**EXTL2 Exostosin-like 2 in Macaca mulatta**

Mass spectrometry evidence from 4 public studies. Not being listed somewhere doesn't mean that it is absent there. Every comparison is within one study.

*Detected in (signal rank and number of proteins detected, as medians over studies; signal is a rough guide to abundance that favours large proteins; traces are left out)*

  seminal plasma [rank 320 of 1600 (1 study)]
  cerebrospinal fluid [rank 220 of 750 (1 study)]
  thyroid gland [rank 2500 of 5000 (1 study)]
  pituitary gland [rank 3200 of 7200 (1 study)]
  kidney [rank 3400 of 5900 (1 study)]
  fallopian tube [rank 3900 of 6400 (1 study)]

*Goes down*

  albumin-depleted amniotic fluid from pregnant rhesus macaques | gestation day 110 vs day 85 | 1.7-fold (n=7)
  albumin-depleted amniotic fluid from pregnant rhesus macaques | gestation day 135 vs day 85 | 1.9-fold (n=7)